**Q8SD57 PHIKZ105, Pseudomonas phage phiKZ**

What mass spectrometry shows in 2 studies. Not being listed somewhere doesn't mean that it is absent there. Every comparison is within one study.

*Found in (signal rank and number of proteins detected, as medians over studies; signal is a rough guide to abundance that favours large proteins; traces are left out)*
- cultured cells (Pseudomonas aeruginosa with Pseudomonas phage phiKZ) [#1100 of 3000 (2 studies, 1000 to 1100)]

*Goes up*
- Pseudomonas aeruginosa cells grown in culture; phiKZ infection (5 min) vs uninfected, without Juk: 6x (n=3)

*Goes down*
- Pseudomonas aeruginosa cells grown in culture; Juk-expressing vs Juk-lacking cells, both infected with phiKZ for 5 min: 2.5x (n=3)